**RGS10 RGS domain-containing protein in Cavia porcellus**

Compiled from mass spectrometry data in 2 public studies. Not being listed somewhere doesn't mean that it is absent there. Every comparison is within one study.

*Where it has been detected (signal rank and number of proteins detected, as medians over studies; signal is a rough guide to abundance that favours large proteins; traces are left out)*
  choroid: rank 3800 of 6700 (1 study)
  sclera: rank 3900 of 6100 (1 study)

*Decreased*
  left ventricle free wall of guinea pig hearts | aortic constriction plus isoproterenol heart failure vs sham control | 1.5-fold (n=4)